Hexosamine phosphate

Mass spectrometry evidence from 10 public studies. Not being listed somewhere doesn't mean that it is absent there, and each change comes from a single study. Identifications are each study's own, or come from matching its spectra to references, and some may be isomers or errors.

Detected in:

* multiple myeloma cells (Homo sapiens): 1 study
* cortical organoids (Homo sapiens): 1 study
* iPSC-derived cardiomyocytes (Homo sapiens): 1 study
* clear cell renal cell carcinoma (Homo sapiens): 1 study
* kidney (Homo sapiens): 1 study
* CD4+ T cells (Mus musculus): 1 study
* intestinal epithelial cells (Mus musculus): 1 study
* Fh1fl/fl cells (Mus musculus): 1 study
* Fh1-/- cells (Mus musculus): 1 study
* heart (Mus musculus): 1 study
* kidney (Mus musculus): 1 study
* liver (Mus musculus): 1 study
* lung (Mus musculus): 1 study
* tumor-associated myeloid cells (Mus musculus): 1 study
* microglia (Mus musculus): 1 study

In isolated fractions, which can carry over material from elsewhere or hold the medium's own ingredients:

* heart interstitial fluid, interstitial fluid (Mus musculus): 1 study
* kidney interstitial fluid, interstitial fluid (Mus musculus): 1 study
* liver interstitial fluid, interstitial fluid (Mus musculus): 1 study
* lung interstitial fluid, interstitial fluid (Mus musculus): 1 study

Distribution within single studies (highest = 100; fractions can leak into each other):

* Mus musculus: liver 100, kidney 86, lung 53, heart 39
* Mus musculus: liver interstitial fluid interstitial fluid 100, kidney interstitial fluid interstitial fluid 36, heart interstitial fluid interstitial fluid 31, lung interstitial fluid interstitial fluid 13

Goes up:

* intestinal epithelial cells from the proximal small intestine of adult Dars2 fl/fl mice | Dars2 knockout vs control, both Dars2 fl/fl mice given tamoxifen | 1.6-fold (n=8)
* Gr1-positive tumor-associated myeloid cells isolated by magnetic beads from brain tumors of glioma-bearing mice | radiation plus nanoparticle therapy vs radiation alone | 5.5-fold (n=3)

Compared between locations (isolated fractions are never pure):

* Mus musculus | kidney vs heart | 1.5-fold higher (n=8)
* Mus musculus | liver vs heart | 1.9-fold higher (n=8)
* Mus musculus interstitial fluid | liver vs heart interstitial fluid | 2.1-fold higher (n=8)
* Mus musculus interstitial fluid | lung vs heart interstitial fluid | 1.9-fold lower (n=8)